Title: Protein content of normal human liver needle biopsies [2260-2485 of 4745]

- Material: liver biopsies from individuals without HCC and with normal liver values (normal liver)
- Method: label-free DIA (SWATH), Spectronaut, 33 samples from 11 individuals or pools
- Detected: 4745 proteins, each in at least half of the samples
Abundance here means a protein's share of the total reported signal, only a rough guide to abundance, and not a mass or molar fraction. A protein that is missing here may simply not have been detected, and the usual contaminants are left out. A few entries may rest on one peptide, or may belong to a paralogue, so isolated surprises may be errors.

Nicotinamide/nicotinic acid mononucleotide adenylyltransferase 1 (NMNAT1) [Q9HAN9]: 33 ppm; Phosphatidylinositol-3-phosphatase SAC1 (SACM1L) [Q9NTJ5]: 33 ppm; Leucine--tRNA ligase, cytoplasmic (LARS1) [Q9P2J5]: 33 ppm; Vacuolar protein sorting-associated protein 33A (VPS33A) [Q96AX1]: 33 ppm, found in 28 of 33; Superkiller complex protein 8 (SKIC8) [Q9GZS3]: 33 ppm; Vacuolar protein sorting-associated protein 26A (VPS26A) [O75436]: 33 ppm; Transcription intermediary factor 1-beta (TRIM28) [Q13263]: 33 ppm; Acyl-CoA-binding domain-containing protein 4 (ACBD4) [Q8NC06]: 33 ppm; Fatty acid CoA ligase Acsl3 (ACSL3) [O95573]: 33 ppm; RNA transcription, translation and transport factor protein (RTRAF) [Q9Y224]: 33 ppm; Low affinity immunoglobulin gamma Fc region receptor III-A (FCGR3A) [P08637]: 33 ppm, found in 29 of 33; Guanine nucleotide-binding protein G(s) subunit alpha isoforms short (GNAS) [P63092]: 33 ppm; Calpain-5 (CAPN5) [O15484]: 33 ppm; Insulin-degrading enzyme (IDE) [P14735]: 33 ppm; U1 small nuclear ribonucleoprotein 70 kDa (SNRNP70) [P08621]: 33 ppm; TIP41-like protein (TIPRL) [O75663]: 33 ppm; Protein NipSnap homolog 3A (NIPSNAP3A) [Q9UFN0]: 33 ppm; Programmed cell death protein 5 (PDCD5) [O14737]: 33 ppm.
A-kinase anchor protein 9 (AKAP9) [Q99996]: 33 ppm; Dynein light chain roadblock-type 1 (DYNLRB1) [Q9NP97]: 33 ppm; SUMO-conjugating enzyme UBC9 (UBE2I) [P63279]: 33 ppm; Peptidyl-prolyl cis-trans isomerase FKBP8 (FKBP8) [Q14318]: 32 ppm; Stearoyl-CoA desaturase (SCD) [O00767]: 32 ppm, found in 29 of 33; Phosphatidate cytidylyltransferase 2 (CDS2) [O95674]: 32 ppm; Immunoglobulin heavy variable 3-73 (IGHV3-73) [A0A0B4J1V6]: 32 ppm, found in 31 of 33; Selenide, water dikinase 1 (SEPHS1) [P49903]: 32 ppm; Splicing factor 3A subunit 3 (SF3A3) [Q12874]: 32 ppm; Desmoplakin (DSP) [P15924]: 32 ppm; Xaa-Pro aminopeptidase 1 (XPNPEP1) [Q9NQW7]: 32 ppm; Unconventional myosin-XVIIIa (MYO18A) [Q92614]: 32 ppm; Immunoglobulin heavy variable 3-74 (IGHV3-74) [A0A0B4J1X5]: 32 ppm; Isobutyryl-CoA dehydrogenase, mitochondrial (ACAD8) [Q9UKU7]: 32 ppm; Methylosome protein WDR77 (WDR77) [Q9BQA1]: 32 ppm; Bleomycin hydrolase (BLMH) [Q13867]: 32 ppm; NADH-ubiquinone oxidoreductase chain 4 (MT-ND4) [P03905]: 32 ppm, found in 32 of 33; Lysosomal acid phosphatase (ACP2) [P11117]: 32 ppm.
Cathepsin G (CTSG) [P08311]: 32 ppm; Target of rapamycin complex 2 subunit MAPKAP1 (MAPKAP1) [Q9BPZ7]: 32 ppm, found in 29 of 33; E3 ubiquitin-protein ligase RNF185 (RNF185) [Q96GF1]: 32 ppm, found in 32 of 33; Eukaryotic translation initiation factor 3 subunit M (EIF3M) [Q7L2H7]: 32 ppm; AP-1 complex subunit gamma-1 (AP1G1) [O43747]: 32 ppm; Transformer-2 protein homolog beta (TRA2B) [P62995]: 32 ppm; Calcium-binding protein 39 (CAB39) [Q9Y376]: 32 ppm; Selenocysteine-specific elongation factor (EEFSEC) [P57772]: 32 ppm; Apolipoprotein L1 (APOL1) [O14791]: 32 ppm; Aspartate--tRNA ligase, mitochondrial (DARS2) [Q6PI48]: 32 ppm; GPI ethanolamine phosphate transferase 1 (PIGN) [O95427]: 32 ppm; Metallothionein-1A (MT1A) [P04731]: 32 ppm, found in 22 of 33; RNA-binding protein 14 (RBM14) [Q96PK6]: 32 ppm; RNA 3'-terminal phosphate cyclase (RTCA) [O00442]: 32 ppm; Perilipin-4 (PLIN4) [Q96Q06]: 32 ppm; Acidic leucine-rich nuclear phosphoprotein 32 family member E (ANP32E) [Q9BTT0]: 32 ppm; TBC1 domain family member 24 (TBC1D24) [Q9ULP9]: 32 ppm; Splicing factor 1 (SF1) [Q15637]: 32 ppm.
Succinyl-CoA:glutarate CoA-transferase (SUGCT) [Q9HAC7]: 32 ppm; Protein PBDC1 (PBDC1) [Q9BVG4]: 32 ppm; CD82 antigen (CD82) [P27701]: 32 ppm; Transcription factor BTF3 (BTF3) [P20290]: 32 ppm; Solute carrier family 2, facilitated glucose transporter member 1 (SLC2A1) [P11166]: 32 ppm; Protein 4.1 (EPB41) [P11171]: 32 ppm; Importin-9 (IPO9) [Q96P70]: 32 ppm; Frataxin, mitochondrial (FXN) [Q16595]: 32 ppm; Platelet factor 4 (PF4) [P02776]: 32 ppm, found in 31 of 33; Mitochondrial coenzyme A diphosphatase NUDT8 (NUDT8) [Q8WV74]: 32 ppm; Apoptosis inhibitor 5 (API5) [Q9BZZ5]: 31 ppm; Dolichyl-diphosphooligosaccharide--protein glycosyltransferase subunit KCP2 (KRTCAP2) [Q8N6L1]: 31 ppm, found in 29 of 33; Perilipin-1 (PLIN1) [O60240]: 31 ppm; Pleckstrin homology domain-containing family A member 6 (PLEKHA6) [Q9Y2H5]: 31 ppm; Disks large homolog 1 (DLG1) [Q12959]: 31 ppm; Ensconsin (MAP7) [Q14244]: 31 ppm; Mannan-binding lectin serine protease 1 (MASP1) [P48740]: 31 ppm, found in 30 of 33; Cytochrome c oxidase copper chaperone (COX17) [Q14061]: 31 ppm.
Bcl2-associated agonist of cell death (BAD) [Q92934]: 31 ppm; Phosphorylase b kinase regulatory subunit alpha, liver isoform (PHKA2) [P46019]: 31 ppm; Immunoglobulin kappa variable 1-8 (IGKV1-8) [A0A0C4DH67]: 31 ppm; Shootin-1 (SHTN1) [A0MZ66]: 31 ppm; Di-N-acetylchitobiase (CTBS) [Q01459]: 31 ppm; Coatomer subunit epsilon (COPE) [O14579]: 31 ppm; EH domain-containing protein 1 (EHD1) [Q9H4M9]: 31 ppm; Myeloperoxidase (MPO) [P05164]: 31 ppm; Immunoglobulin superfamily member 8 (IGSF8) [Q969P0]: 31 ppm; Optic atrophy 3 protein (OPA3) [Q9H6K4]: 31 ppm; Acyl-coenzyme A thioesterase 9, mitochondrial (ACOT9) [Q9Y305]: 31 ppm; Atlastin-3 (ATL3) [Q6DD88]: 31 ppm; Zinc transporter ZIP11 (SLC39A11) [Q8N1S5]: 31 ppm, found in 32 of 33; N-acylethanolamine-hydrolyzing acid amidase (NAAA) [Q02083]: 31 ppm; Protein transport protein Sec24A (SEC24A) [O95486]: 31 ppm; A-kinase anchor protein 1, mitochondrial (AKAP1) [Q92667]: 31 ppm; ADP-ribosylation factor-like protein 8A (ARL8A) [Q96BM9]: 31 ppm; Melanoma inhibitory activity protein 2 (MIA2) [Q96PC5]: 31 ppm.
TBC domain-containing protein kinase-like protein (TBCK) [Q8TEA7]: 31 ppm, found in 21 of 33; Retinol dehydrogenase 13 (RDH13) [Q8NBN7]: 31 ppm; Phosphatidylinositol-3,5-bisphosphate 3-phosphatase MTMR2 (MTMR2) [Q13614]: 31 ppm, found in 17 of 33; Nucleosome assembly protein 1-like 1 (NAP1L1) [P55209]: 31 ppm; Eukaryotic translation initiation factor 4E (EIF4E) [P06730]: 31 ppm; Mitochondrial enolase superfamily member 1 (ENOSF1) [Q7L5Y1]: 31 ppm; Neudesin (NENF) [Q9UMX5]: 31 ppm; Protein kinase C epsilon type (PRKCE) [Q02156]: 31 ppm; Translocator protein (TSPO) [P30536]: 31 ppm, found in 22 of 33; Centrosome-associated protein CEP250 (CEP250) [Q9BV73]: 31 ppm, found in 23 of 33; Metaxin-2 (MTX2) [O75431]: 31 ppm; StAR-related lipid transfer protein 5 (STARD5) [Q9NSY2]: 31 ppm; Alkylglycerol monooxygenase (AGMO) [Q6ZNB7]: 31 ppm, found in 31 of 33; Adenylosuccinate lyase (ADSL) [P30566]: 31 ppm; DNA-directed RNA polymerase II subunit RPB3 (POLR2C) [P19387]: 31 ppm, found in 31 of 33; High affinity immunoglobulin epsilon receptor subunit gamma (FCER1G) [P30273]: 31 ppm; THO complex subunit 4 (ALYREF) [Q86V81]: 31 ppm; Diablo IAP-binding mitochondrial protein (DIABLO) [Q9NR28]: 31 ppm.
N-acetylglucosamine-6-sulfatase (GNS) [P15586]: 31 ppm; Regulator of microtubule dynamics protein 1 (RMDN1) [Q96DB5]: 31 ppm; Rab proteins geranylgeranyltransferase component A 1 (CHM) [P24386]: 31 ppm, found in 22 of 33; Short-chain dehydrogenase/reductase 3 (DHRS3) [O75911]: 31 ppm; Protein transport protein Sec16A (SEC16A) [O15027]: 31 ppm; Protein preY, mitochondrial (PYURF) [Q96I23]: 31 ppm; Heparin cofactor 2 (SERPIND1) [P05546]: 30 ppm; RNA-binding protein Nova-2 (NOVA2) [Q9UNW9]: 30 ppm, found in 26 of 33; 5'-nucleotidase domain-containing protein 1 (NT5DC1) [Q5TFE4]: 30 ppm; 5'(3')-deoxyribonucleotidase, cytosolic type (NT5C) [Q8TCD5]: 30 ppm; Fibrillin-1 (FBN1) [P35555]: 30 ppm; Porphobilinogen deaminase (HMBS) [P08397]: 30 ppm; Protein MEMO1 (MEMO1) [Q9Y316]: 30 ppm; Serine/threonine-protein kinase pim-1 (PIM1) [P11309]: 30 ppm, found in 17 of 33; Arginine and glutamate-rich protein 1 (ARGLU1) [Q9NWB6]: 30 ppm; Sulfotransferase 1A3 (SULT1A3/SULT1A4) [P0DMM9]: 30 ppm; Probable helicase with zinc finger domain (HELZ) [P42694]: 30 ppm, found in 21 of 33; Pyridoxal-dependent decarboxylase domain-containing protein 1 (PDXDC1) [Q6P996]: 30 ppm.
Glutathione peroxidase 3 (GPX3) [P22352]: 30 ppm; DNA topoisomerase 2-beta (TOP2B) [Q02880]: 30 ppm; Protein dpy-30 homolog (DPY30) [Q9C005]: 30 ppm; UDP-glucuronosyltransferase 2A3 (UGT2A3) [Q6UWM9]: 30 ppm; Probable ATP-dependent RNA helicase DDX6 (DDX6) [P26196]: 30 ppm; Spermine synthase (SMS) [P52788]: 30 ppm; UDP-N-acetylglucosamine--dolichyl-phosphate N-acetylglucosaminephosphotransferase (DPAGT1) [Q9H3H5]: 30 ppm, found in 32 of 33; 3-keto-steroid reductase/17-beta-hydroxysteroid dehydrogenase 7 (HSD17B7) [P56937]: 30 ppm; Beta-galactoside alpha-2,6-sialyltransferase 1 (ST6GAL1) [P15907]: 30 ppm; Phosphoinositide 3-kinase regulatory subunit 6 (PIK3R6) [Q5UE93]: 30 ppm, found in 22 of 33; COP9 signalosome complex subunit 1 (GPS1) [Q13098]: 30 ppm; Copine-1 (CPNE1) [Q99829]: 30 ppm; Developmentally-regulated GTP-binding protein 1 (DRG1) [Q9Y295]: 30 ppm; ADP-ribosylhydrolase ARH3 (ADPRS) [Q9NX46]: 30 ppm; Serine hydrolase RBBP9 (RBBP9) [O75884]: 30 ppm; Atypical kinase COQ8A, mitochondrial (COQ8A) [Q8NI60]: 30 ppm; FAS-associated factor 2 (FAF2) [Q96CS3]: 30 ppm; Nondiscriminating glutamyl-tRNA synthetase EARS2, mitochondrial (EARS2) [Q5JPH6]: 30 ppm, found in 32 of 33.
Endophilin-A2 (SH3GL1) [Q99961]: 30 ppm; Aldehyde dehydrogenase family 16 member A1 (ALDH16A1) [Q8IZ83]: 30 ppm; Cytochrome c oxidase assembly protein COX20, mitochondrial (COX20) [Q5RI15]: 30 ppm; 2-methoxy-6-polyprenyl-1,4-benzoquinol methylase, mitochondrial (COQ5) [Q5HYK3]: 30 ppm; Importin subunit alpha-4 (KPNA3) [O00505]: 30 ppm; Retinol dehydrogenase 14 (RDH14) [Q9HBH5]: 30 ppm; Astrocytic phosphoprotein PEA-15 (PEA15) [Q15121]: 30 ppm; Growth hormone-inducible transmembrane protein (GHITM) [Q9H3K2]: 30 ppm, found in 31 of 33; Cleavage and polyadenylation specificity factor subunit 7 (CPSF7) [Q8N684]: 30 ppm; Mitochondrial import receptor subunit TOM22 homolog (TOMM22) [Q9NS69]: 30 ppm; Peroxisomal acyl-coenzyme A oxidase 3 (ACOX3) [O15254]: 30 ppm; Transmembrane protein 176B (TMEM176B) [Q3YBM2]: 30 ppm, found in 32 of 33; Epsin-1 (EPN1) [Q9Y6I3]: 30 ppm; Large neutral amino acids transporter small subunit 3 (SLC43A1) [O75387]: 29 ppm, found in 32 of 33; Heterogeneous nuclear ribonucleoprotein R (HNRNPR) [O43390]: 29 ppm; Ragulator complex protein LAMTOR4 (LAMTOR4) [Q0VGL1]: 29 ppm, found in 31 of 33; Threonine--tRNA ligase, mitochondrial (TARS2) [Q9BW92]: 29 ppm; TOM1-like protein 1 (TOM1L1) [O75674]: 29 ppm, found in 29 of 33.
Mitochondrial import inner membrane translocase subunit Tim9 (TIMM9) [Q9Y5J7]: 29 ppm; Cytosolic iron-sulfur assembly component 2B (CIAO2B) [Q9Y3D0]: 29 ppm; DnaJ homolog subfamily B member 1 (DNAJB1) [P25685]: 29 ppm; Enolase-phosphatase E1 (ENOPH1) [Q9UHY7]: 29 ppm; Immunoglobulin heavy variable 6-1 (IGHV6-1) [A0A0B4J1U7]: 29 ppm, found in 23 of 33; Dynamin-2 (DNM2) [P50570]: 29 ppm; Syntaxin-7 (STX7) [O15400]: 29 ppm; CD63 antigen (CD63) [P08962]: 29 ppm, found in 28 of 33; Leucine-rich repeat-containing protein 40 (LRRC40) [Q9H9A6]: 29 ppm; Protein PAXX (PAXX) [Q9BUH6]: 29 ppm; Catechol O-methyltransferase domain-containing protein 1 (COMTD1) [Q86VU5]: 29 ppm; Glycerol-3-phosphate phosphatase (PGP) [A6NDG6]: 29 ppm; Leucine-rich repeat flightless-interacting protein 1 (LRRFIP1) [Q32MZ4]: 29 ppm; Transmembrane protein 33 (TMEM33) [P57088]: 29 ppm; Scaffold attachment factor B2 (SAFB2) [Q14151]: 29 ppm, found in 32 of 33; NADH-cytochrome b5 reductase 2 (CYB5R2) [Q6BCY4]: 29 ppm, found in 29 of 33; Protein MTSS 1 (MTSS1) [O43312]: 29 ppm, found in 32 of 33; RuvB-like 1 (RUVBL1) [Q9Y265]: 29 ppm.
NFU1 iron-sulfur cluster scaffold homolog, mitochondrial (NFU1) [Q9UMS0]: 29 ppm; NADH dehydrogenase [ubiquinone] 1 alpha subcomplex subunit 3 (NDUFA3) [O95167]: 29 ppm, found in 29 of 33; Growth arrest-specific protein 2 (GAS2) [O43903]: 29 ppm; 26S proteasome non-ATPase regulatory subunit 7 (PSMD7) [P51665]: 29 ppm; Monocarboxylate transporter 1 (SLC16A1) [P53985]: 29 ppm; Serine/threonine-protein phosphatase PP1-beta catalytic subunit (PPP1CB) [P62140]: 29 ppm; Beta-hexosaminidase subunit alpha (HEXA) [P06865]: 29 ppm; Coxsackievirus and adenovirus receptor (CXADR) [P78310]: 29 ppm; Large ribosomal subunit protein eL39 (RPL39/RPL39P5) [P62891]: 29 ppm, found in 24 of 33; V-type proton ATPase subunit G 1 (ATP6V1G1) [O75348]: 29 ppm; Transport and Golgi organization protein 1 homolog (MIA3) [Q5JRA6]: 29 ppm; Serine/threonine-protein phosphatase 2A 56 kDa regulatory subunit epsilon isoform (PPP2R5E) [Q16537]: 29 ppm, found in 32 of 33; Signal transducing adapter molecule 2 (STAM2) [O75886]: 29 ppm, found in 31 of 33; DnaJ homolog subfamily C member 8 (DNAJC8) [O75937]: 29 ppm; Desmocollin-2 (DSC2) [Q02487]: 29 ppm; Twinfilin-2 (TWF2) [Q6IBS0]: 29 ppm; Nucleolysin TIAR (TIAL1) [Q01085]: 29 ppm; Ladinin-1 (LAD1) [O00515]: 29 ppm.
Prefoldin subunit 5 (PFDN5) [Q99471]: 29 ppm; N-alpha-acetyltransferase 16, NatA auxiliary subunit (NAA16) [Q6N069]: 29 ppm, found in 29 of 33; Lipase maturation factor 2 (LMF2) [Q9BU23]: 29 ppm, found in 30 of 33; 3-oxoacyl-[acyl-carrier-protein] synthase, mitochondrial (OXSM) [Q9NWU1]: 29 ppm; THUMP domain-containing protein 1 (THUMPD1) [Q9NXG2]: 29 ppm; 28 kDa heat- and acid-stable phosphoprotein (PDAP1) [Q13442]: 29 ppm; Septin-10 (SEPTIN10) [Q9P0V9]: 29 ppm; Multifunctional methyltransferase subunit TRM112-like protein (TRMT112) [Q9UI30]: 29 ppm; Complement component C8 alpha chain (C8A) [P07357]: 29 ppm; NEDD8-conjugating enzyme Ubc12 (UBE2M) [P61081]: 29 ppm; Cytosolic Fe-S cluster assembly factor NUBP2 (NUBP2) [Q9Y5Y2]: 29 ppm; Long-chain fatty acid transport protein 3 (SLC27A3) [Q5K4L6]: 29 ppm; Protein sel-1 homolog 1 (SEL1L) [Q9UBV2]: 29 ppm; Ectonucleotide pyrophosphatase/phosphodiesterase family member 1 (ENPP1) [P22413]: 29 ppm; Mth938 domain-containing protein (AAMDC) [Q9H7C9]: 29 ppm; Carbonic anhydrase 14 (CA14) [Q9ULX7]: 29 ppm; Aromatic-L-amino-acid decarboxylase (DDC) [P20711]: 29 ppm; Cx9C motif-containing protein 4 (CMC4) [P56277]: 28 ppm.
m-AAA protease-interacting protein 1, mitochondrial (MAIP1) [Q8WWC4]: 28 ppm; RNA-binding protein 4 (RBM4) [Q9BWF3]: 28 ppm; SUMO-activating enzyme subunit 2 (UBA2) [Q9UBT2]: 28 ppm; Prospero homeobox protein 1 (PROX1) [Q92786]: 28 ppm, found in 29 of 33; Ubiquitin conjugation factor E4 A (UBE4A) [Q14139]: 28 ppm; Histone H2AX (H2AX) [P16104]: 28 ppm; Transmembrane 9 superfamily member 2 (TM9SF2) [Q99805]: 28 ppm; Centrosome-associated protein 350 (CEP350) [Q5VT06]: 28 ppm; Large ribosomal subunit protein mL54 (MRPL54) [Q6P161]: 28 ppm, found in 24 of 33; Presequence protease, mitochondrial (PITRM1) [Q5JRX3]: 28 ppm.